# Pyruvate kinase (M0XXL9), Hordeum vulgare

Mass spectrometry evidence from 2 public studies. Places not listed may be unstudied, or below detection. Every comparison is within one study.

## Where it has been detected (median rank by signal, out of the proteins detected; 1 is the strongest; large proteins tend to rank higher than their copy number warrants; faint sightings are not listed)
- root | #350 of 1900 (1 study)
- shoot | #480 of 1800 (1 study)
- root tip | #1900 of 3900 (1 study)

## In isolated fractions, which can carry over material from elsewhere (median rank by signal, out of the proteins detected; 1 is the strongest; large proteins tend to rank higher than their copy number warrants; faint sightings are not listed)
- root tip, chromosome-depleted fraction | #620 of 4200 (1 study)
- root tip, chromosomes | #630 of 3400 (1 study)